# CDC36 (General negative regulator of transcription subunit 2), Saccharomyces cerevisiae [P06100]

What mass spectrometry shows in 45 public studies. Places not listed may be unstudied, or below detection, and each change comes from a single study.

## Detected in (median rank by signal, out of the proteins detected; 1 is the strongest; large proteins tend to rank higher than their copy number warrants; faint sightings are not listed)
- cultured cells; #1800 of 3500 (44 studies, middle half 1500 to 2200)

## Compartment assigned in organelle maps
- cytosol; yeast cells

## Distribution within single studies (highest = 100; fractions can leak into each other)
- fractions of cultured cells: 12,000 g pellet 100, 24,000 g pellet 95, 6,000 g pellet 90, 78,000 g pellet 82, down to cytosol 27

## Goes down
- desiccated and rehydrated soluble fraction vs total lysate [clarified lysate of Saccharomyces cerevisiae BY4742 cells from log-phase culture]: 1.7-fold (n=3)

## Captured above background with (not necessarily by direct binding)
- FLAG-tagged Jlp2 pull-down vs HA-tagged Jlp2 control [anti-FLAG pull-downs from Saccharomyces cerevisiae cells]: quantified only in Jlp2-FLAG (n=4)